# Alanyl-alanine

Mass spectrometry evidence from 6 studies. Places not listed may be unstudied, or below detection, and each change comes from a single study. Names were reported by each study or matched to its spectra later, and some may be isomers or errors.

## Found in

  cultured cells (Bacillus subtilis) [1 study]
  mother bulb (Corydalis yanhusuo) [1 study]
  son bulb (Corydalis yanhusuo) [1 study]
  cultured cells (Escherichia coli) [1 study]
  cultured cells (Haemophilus influenzae) [1 study]
  liver (Mus musculus) [1 study]
  CD8+ T cells (Mus musculus) [1 study]

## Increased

  activated splenic CD8+ T cells from mice, cultured 24 h with anti-CD3, anti-CD28 and IL-2 | Pgd knockout vs Pgd flox/flox control | 2.9-fold (n=3)

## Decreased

  Bacillus subtilis mneP mneS mutant cells grown in LB | 0.15 mM MnCl2 vs untreated | 9.1-fold (n=3)
  Bacillus subtilis sodA mutant cells grown in LB | 0.15 mM MnCl2 vs untreated | 1.5-fold (n=3)
  Bacillus subtilis yqgC sodA double mutant cells grown in LB | 0.15 mM MnCl2 vs untreated | 12-fold (n=3)
  Bacillus subtilis yqgC mutant cells grown in LB | 0.15 mM MnCl2 vs untreated | 1.8-fold (n=3)
  Bacillus subtilis yqgC sodA double mutant cells grown in LB vs Bacillus subtilis CU1065 cells grown in LB | yqgC sodA mutant vs wild type, both with 0.15 mM MnCl2 | 3.6-fold (n=3)
  Bacillus subtilis CU1065 cells grown in LB | 0.15 mM MnCl2 for 60 min vs untreated, mneP mneS deletion | 18-fold (n=3)
  Bacillus subtilis CU1065 cells grown in LB | 0.15 mM MnCl2 for 60 min vs untreated, sodA deletion | 2-fold (n=3)
  Bacillus subtilis CU1065 cells grown in LB | 0.15 mM MnCl2 for 60 min vs untreated, yqgC sodA deletion | 19-fold (n=3)
  Bacillus subtilis CU1065 cells grown in LB | 0.15 mM MnCl2 for 60 min vs untreated, yqgC deletion | 2.3-fold (n=3)

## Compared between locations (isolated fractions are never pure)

  Corydalis yanhusuo | son bulb vs mother bulb, expansion period | 2.4-fold lower (n=3)